**Sus scrofa EPHX1 Epoxide hydrolase 1 [P79381]**

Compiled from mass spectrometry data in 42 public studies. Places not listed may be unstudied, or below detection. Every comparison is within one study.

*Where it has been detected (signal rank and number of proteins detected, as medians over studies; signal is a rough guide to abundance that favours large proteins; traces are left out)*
liver  #24 of 1500 (1 study)
liver  #84 of 3700 (2 studies, 22 to 150)
pituitary gland  #190 of 6400 (1 study)
anterior pituitary cells  #200 of 6400 (1 study)
kidney  #180 of 3300 (1 study)
duodenum  #200 of 3500 (1 study)
cecum  #230 of 3500 (1 study)
endometrium  #320 of 5100 (1 study)
jejunum  #280 of 3500 (1 study)
proximal colon  #290 of 3500 (1 study)
Sertoli cells  #40 of 59 (1 study)
pancreas  #480 of 6500 (2 studies, 200 to 760)
jejunum  #220 of 1300 (1 study)
left ventricle  #440 of 5000 (1 study)
oocytes  #280 of 1700 (1 study)
right ventricle  #510 of 5000 (1 study)
stomach pylorus  #420 of 3000 (1 study)
left atrium  #610 of 5200 (1 study)
bladder urothelium  #190 of 490 (1 study)
vocal fold  #340 of 1600 (1 study)
retina  #220 of 630 (2 studies, 160 to 280)
right atrium  #640 of 5200 (1 study)
glomerulus  #330 of 1400 (1 study)
heart left ventricle  #460 of 2400 (2 studies, 450 to 460)
heart  #370 of 1400 (1 study)
lung  #700 of 4600 (1 study)
lung lower lobe  #630 of 3200 (1 study)
lung upper lobe  #610 of 2900 (1 study)
pancreatic ductal organoids  #1100 of 8300 (1 study)
caudate nucleus  #930 of 5100 (1 study)
breast  #620 of 2200 (1 study)
lung  #880 of 4200 (2 studies, 620 to 1100)
adenohypophysis  #740 of 2600 (1 study)
ileum  #850 of 3300 (1 study)
fermented sausage (Sus scrofa with Lactococcus lactis)  #670 of 1900 (1 study)
small intestine submucosa  #560 of 1300 (1 study)
heart  #640 of 1700 (3 studies, 350 to 870)
distal colon  #900 of 3200 (1 study)
jejunum (Sus scrofa domesticus with Porcine epidemic diarrhea virus)  #700 of 1300 (1 study)
longissimus dorsi muscle  #1500 of 5100 (1 study)
cerebral cortex  #1700 of 4600 (1 study)
granulosa cells  #1600 of 3700 (2 studies, 1200 to 2000)
skeletal muscle  #1500 of 3000 (1 study)

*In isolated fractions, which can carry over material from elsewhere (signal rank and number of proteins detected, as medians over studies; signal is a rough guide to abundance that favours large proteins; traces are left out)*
liver, microsomes  #2 of 1600 (1 study)
liver, microsomes  #10 of 1000 (2 studies, 7 to 14)
gastric parietal cells, stimulation-associated vesicles  #370 of 2400 (1 study)
gastric parietal cells, tubulovesicles  #560 of 2400 (1 study)

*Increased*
differentiated vs proliferating, DMD, in satellite cells isolated from skeletal muscle of 3-day-old pigs and expanded in culture: 3.5× (n=4)

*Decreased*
PEDV infection vs uninfected control, in jejunum of 7-day-old piglets: 4.2× (n=7)
postnatal day 28 vs adult, in liver microsomes of Göttingen minipigs: 1.9× (n=4)
postnatal day 7 vs adult, in liver microsomes of Göttingen minipigs: 2.6× (n=4)
postnatal day 3 vs adult, in liver microsomes of Göttingen minipigs: 2.9× (n=4)
postnatal day 1 vs adult, in liver microsomes of Göttingen minipigs: 2.9× (n=4)
gestational day 108 vs adult, in liver microsomes of Göttingen minipigs: 1.9× (n=4)

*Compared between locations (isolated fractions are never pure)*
jejunum vs proximal colon, in gastrointestinal mucus of adult pig: 1.4× higher (n=3)